**Soluble proteome of Synechocystis sp. PCC 6803 after 7 days in 4% NaCl versus NaCl-free medium (1 to 139 of 278)**

Synechocystis sp. PCC 6803 acclimates to high salinity mainly by synthesising glucosylglycerol (GG) from ADP-glucose and glycerol-3-phosphate. Cultures grown for one week in BG11 with 4% NaCl were compared with NaCl-free controls. The soluble supernatant left after high-speed centrifugation of broken cells was analysed.

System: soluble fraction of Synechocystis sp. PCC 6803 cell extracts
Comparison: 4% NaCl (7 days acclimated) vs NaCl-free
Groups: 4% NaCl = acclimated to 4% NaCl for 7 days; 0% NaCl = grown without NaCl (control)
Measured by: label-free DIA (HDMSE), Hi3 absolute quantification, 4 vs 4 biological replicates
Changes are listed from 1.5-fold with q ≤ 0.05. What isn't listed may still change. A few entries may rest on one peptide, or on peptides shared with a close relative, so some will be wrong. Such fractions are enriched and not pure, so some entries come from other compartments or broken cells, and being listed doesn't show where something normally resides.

Of 816 proteins tested, 147 were higher and 131 lower in “4% NaCl” than in “0% NaCl”.

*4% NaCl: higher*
glpK (Glycerol kinase): 14-fold, 4/4 agree; sll1863 (Sll1863 protein): 13-fold, 4/4 agree; ggpS (Glucosylglycerol-phosphate synthase): 9.5-fold, 4/4 agree; sll1862 (Sll1862 protein): 8.8-fold, 4/4 agree; slr1658 (Slr1658 protein): 8.3-fold, 4/4 agree; sll6055 (Sll6055 protein): 7.9-fold, 4/4 agree; sll1483 (Protein sll1483): 6.2-fold, 4/4 agree; glpD (Glycerol-3-phosphate dehydrogenase): 6-fold, 4/4 agree; slr1670 (Slr1670 protein): 5-fold, 4/4 agree; slr1933 (dTDP-4-dehydrorhamnose 3,5-epimerase (EC 5.1.3.13) (Thymidine diphospho-4-keto-rhamnose 3,5-epimerase)): 4.8-fold, 4/4 agree; hom (Homoserine dehydrogenase): 4.6-fold, 4/4 agree; sll0680 (Phosphate-binding protein): 4.5-fold, 4/4 agree; slr0001 (Slr0001 protein): 4.3-fold, 4/4 agree; murA (UDP-N-acetylglucosamine 1-carboxyvinyltransferase): 4.2-fold, 4/4 agree; slr0237 (Glycogen operon protein GlgX): 4.1-fold, 4/4 agree; gloA (Probable lactoylglutathione lyase): 4-fold, 4/4 agree; sll1507 (Sll1507 protein): 3.9-fold, 4/4 agree; ssr1765 (UPF0150 protein ssr1765): 3.8-fold, 4/4 agree; slr0192 (Slr0192 protein): 3.5-fold, 4/4 agree; sll0828 (Putative amidase): 3.3-fold, 4/4 agree.
slr0809 (dTDP-glucose 4-6-dehydratase): 3.1-fold, 4/4 agree; sll0938 (Aspartate transaminase): 3-fold, 4/4 agree; hisA (1-(5-phosphoribosyl)-5-[(5-phosphoribosylamino)methylideneamino] imidazole-4-carboxamide isomerase): 2.8-fold, 4/4 agree; sll1378 (Sll1378 protein): 2.7-fold, 4/4 agree; slr0967 (Slr0967 protein): 2.7-fold, 4/4 agree; hpf (Ribosome hibernation promotion factor): 2.6-fold, 4/4 agree; ssl2667 (NifU protein): 2.6-fold, 4/4 agree; cpcF (Phycocyanin alpha phycocyanobilin lyase CpcF): 2.6-fold, 4/4 agree; sll0842 (Neopullulanase): 2.6-fold, 4/4 agree; ssr1853 (Ssr1853 protein): 2.6-fold, 4/4 agree; ispF (2-C-methyl-D-erythritol 2,4-cyclodiphosphate synthase): 2.6-fold, 4/4 agree; mtnA (Methylthioribose-1-phosphate isomerase): 2.5-fold, 4/4 agree; slr2018 (Slr2018 protein): 2.5-fold, 4/4 agree; cphB (Cyanophycinase): 2.5-fold, 4/4 agree; sll1459 (Putative 5'-nucleotidase alr3139): 2.5-fold, 4/4 agree; sll0319 (Sll0319 protein): 2.5-fold, 4/4 agree; sll1900 (Acetyltransferase): 2.5-fold, 4/4 agree; sbpA (Sulfate-binding protein): 2.5-fold, 4/4 agree; sll1546 (Exopolyphosphatase): 2.4-fold, 4/4 agree; slr0315 (Slr0315 protein): 2.4-fold, 4/4 agree.
slr1535 (Slr1535 protein): 2.4-fold, 4/4 agree; sll1224 (Hydrogenase small subunit): 2.4-fold, 4/4 agree; sll1773 (Putative quercetin 2,3-dioxygenase sll1773): 2.3-fold, 4/4 agree; sll0224 (Sll0224 protein): 2.3-fold, 4/4 agree; slr1362 (Slr1362 protein): 2.3-fold, 4/4 agree; psb28 (Photosystem II reaction center Psb28 protein): 2.3-fold, 4/4 agree; slr5126 (Uncharacterized protein): 2.3-fold, 4/4 agree; slr1301 (Slr1301 protein): 2.3-fold, 4/4 agree; chlI (Magnesium-chelatase subunit ChlI): 2.3-fold, 4/4 agree; sll1641 (Glutamate decarboxylase (EC 4.1.1.15)): 2.3-fold, 4/4 agree; sll0931 (Sll0931 protein): 2.2-fold, 4/4 agree; sll0783 (Sll0783 protein): 2.2-fold, 4/4 agree; ssr2047 (Ssr2047 protein): 2.1-fold, 4/4 agree; slr1334 (Slr1334 protein): 2.1-fold, 4/4 agree; slr0876 (Slr0876 protein): 2.1-fold, 4/4 agree; sll1220 (Potential NAD-reducing hydrogenase subunit): 2.1-fold, 4/4 agree; ssl0294 (UPF0426 protein ssl0294): 2.1-fold, 4/4 agree; sll5033 (Sll5033 protein): 2.1-fold, 4/4 agree; slr1740 (Extracellular solute-binding protein): 2.1-fold, 4/4 agree; slr1826 (Slr1826 protein): 2.1-fold, 4/4 agree.
slr0596 (Creatinine amidohydrolase (EC 3.5.2.10)): 2-fold, 4/4 agree; sll1289 (Sll1289 protein): 2-fold, 4/4 agree; sll0244 (UDP-glucose 4-epimerase (EC 5.1.3.2)): 2-fold, 4/4 agree; sll0309 (Sll0309 protein): 2-fold, 4/4 agree; slr1533 (Slr1533 protein): 2-fold, 4/4 agree; slr1628 (Slr1628 protein): 2-fold, 4/4 agree; suhB (Inositol-1-monophosphatase): 2-fold, 4/4 agree; atpF (ATP synthase subunit b): 2-fold, 4/4 agree; pgk (Phosphoglycerate kinase): 2-fold, 4/4 agree; sll1308 (Sll1308 protein): 2-fold, 4/4 agree.

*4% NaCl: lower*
aroC (Chorismate synthase): 5.7-fold, 4/4 agree; rnj (Ribonuclease J): 4.9-fold, 4/4 agree; rpsK (Small ribosomal subunit protein uS11): 4.7-fold, 4/4 agree; slr1576 (Slr1576 protein): 4.5-fold, 4/4 agree; fabZ (3-hydroxyacyl-[acyl-carrier-protein] dehydratase FabZ): 4.5-fold, 4/4 agree; ppsA (Phosphoenolpyruvate synthase): 4.3-fold, 4/4 agree; slr0191 (Amidase enhancer): 4.1-fold, 4/4 agree; slr6042 (Slr6042 protein): 4.1-fold, 4/4 agree; slr1173 (Slr1173 protein): 3.6-fold, 4/4 agree; sll0756 (Sll0756 protein): 3.5-fold, 4/4 agree; atpG (ATP synthase gamma chain): 3.3-fold, 4/4 agree; proA2 (Gamma-glutamyl phosphate reductase 2): 3.2-fold, 4/4 agree; sll0585 (Sll0585 protein): 3.1-fold, 4/4 agree; slr1923 (Slr1923 protein): 3-fold, 4/4 agree; sll1533 (Twitching mobility protein): 3-fold, 4/4 agree; slr0708 (Slr0708 protein): 3-fold, 4/4 agree; speA1 (Biosynthetic arginine decarboxylase 1): 3-fold, 4/4 agree; rpsN (Small ribosomal subunit protein uS14): 2.9-fold, 4/4 agree; sll1306 (Sll1306 protein): 2.9-fold, 4/4 agree; sll0735 (Sll0735 protein): 2.9-fold, 4/4 agree.
ssr0693 (Ssr0693 protein): 2.7-fold, 4/4 agree; rpsJ (Small ribosomal subunit protein uS10): 2.7-fold, 4/4 agree; slr1859 (Anti-sigma factor antagonist): 2.7-fold, 4/4 agree; sll0858 (Sll0858 protein): 2.7-fold, 4/4 agree; rpsC (Small ribosomal subunit protein uS3): 2.6-fold, 4/4 agree; slr1853 (Slr1853 protein): 2.6-fold, 4/4 agree; cpcC2 (Phycobilisome 32.1 kDa linker polypeptide, phycocyanin-associated, rod 2): 2.6-fold, 4/4 agree; petH (Ferredoxin--NADP reductase): 2.4-fold, 4/4 agree; raf1 (RuBisCO accumulation factor 1): 2.4-fold, 4/4 agree; kaiC3 (Circadian clock protein KaiC3): 2.4-fold, 4/4 agree; bioU ((S)-8-amino-7-oxononanoate synthase BioU): 2.3-fold, 4/4 agree; sll1358 (Sll1358 protein): 2.3-fold, 4/4 agree; phaP (Phasin PhaP): 2.3-fold, 4/4 agree; slr1861 (Slr1861 protein): 2.3-fold, 4/4 agree; gatA (Glutamyl-tRNA(Gln) amidotransferase subunit A): 2.3-fold, 4/4 agree; dnaK1 (Chaperone protein dnaK1): 2.3-fold, 4/4 agree; folE (GTP cyclohydrolase 1): 2.3-fold, 4/4 agree; atpA (ATP synthase subunit alpha): 2.2-fold, 4/4 agree; aroB (3-dehydroquinate synthase): 2.2-fold, 4/4 agree; sll0006 (Aspartate aminotransferase): 2.2-fold, 4/4 agree.
gloB (Hydroxyacylglutathione hydrolase): 2.1-fold, 4/4 agree; rre1 (Response regulator Rre1): 2.1-fold, 4/4 agree; slr1438 (Slr1438 protein): 2.1-fold, 4/4 agree; efp (Elongation factor P): 2.1-fold, 4/4 agree; ssr2781 (Ssr2781 protein): 2.1-fold, 4/4 agree; sll1979 (Sll1979 protein): 2.1-fold, 4/4 agree; slr1855 (Slr1855 protein): 2-fold, 4/4 agree; slr0280 (Slr0280 protein): 2-fold, 4/4 agree; lexA (Transcription regulator LexA): 2-fold, 4/4 agree; slr1854 (Slr1854 protein): 2-fold, 4/4 agree; ispG (4-hydroxy-3-methylbut-2-en-1-yl diphosphate synthase (ferredoxin)): 2-fold, 4/4 agree; sll1721 (Pyruvate dehydrogenase E1 component subunit beta (EC 1.2.4.1)): 2-fold, 4/4 agree; sll0761 (Sll0761 protein): 2-fold, 4/4 agree; slr1944 (Slr1944 protein): 2-fold, 4/4 agree; slr1909 (NarL subfamily): 2-fold, 4/4 agree; ilvH (Acetolactate synthase small subunit): 2-fold, 4/4 agree; infA (Translation initiation factor IF-1): 1.9-fold, 4/4 agree; slr0942 (Aldo/keto reductase slr0942): 1.9-fold, 4/4 agree; glyA (Serine hydroxymethyltransferase): 1.9-fold, 4/4 agree; slr1410 (Uncharacterized WD repeat-containing protein slr1410): 1.9-fold, 4/4 agree.
slr1915 (Slr1915 protein): 1.9-fold, 4/4 agree; slr0111 (Slr0111 protein): 1.9-fold, 4/4 agree; sll1784 (Sll1784 protein): 1.8-fold, 4/4 agree; rpmB (Large ribosomal subunit protein bL28): 1.8-fold, 4/4 agree; gmhA (Phosphoheptose isomerase): 1.8-fold, 4/4 agree; slr0051 (Carbonic anhydrase): 1.8-fold, 4/4 agree; rpsD (Small ribosomal subunit protein uS4): 1.8-fold, 4/4 agree; ssl2717 (Ssl2717 protein): 1.8-fold, 4/4 agree; slr1277 (General secretion pathway protein D): 1.8-fold, 4/4 agree.

Glycerol kinase (14.3-fold), GG-phosphate synthase (9.5-fold) and glycerol-3-phosphate dehydrogenase (6.0-fold) are among the strongest increases, consistent with altered glycerol-3-phosphate metabolism linked to GG synthesis. Several small-subunit ribosomal proteins, including uS11, uS14, uS10 and uS3, decrease, which may reflect the slower growth of salt-acclimated cells.